## Synaptosomal-associated protein (SNAP23), Equus caballus [A0A3Q2HTF1]

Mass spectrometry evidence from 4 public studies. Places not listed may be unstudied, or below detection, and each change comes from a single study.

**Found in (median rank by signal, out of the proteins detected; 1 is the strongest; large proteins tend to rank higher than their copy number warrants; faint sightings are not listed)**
myofibroblasts [#940 of 3200 (1 study)]
superficial digital flexor tendon [#1500 of 4600 (1 study)]
deep digital flexor tendon [#1400 of 3900 (1 study)]
left ventricle [#1500 of 4500 (1 study)]
right atrium [#1800 of 4800 (1 study)]
right ventricle [#1800 of 4600 (1 study)]
common digital extensor tendon [#1700 of 3800 (1 study)]
left atrium [#1900 of 4500 (1 study)]
articular cartilage [#1900 of 3000 (1 study)]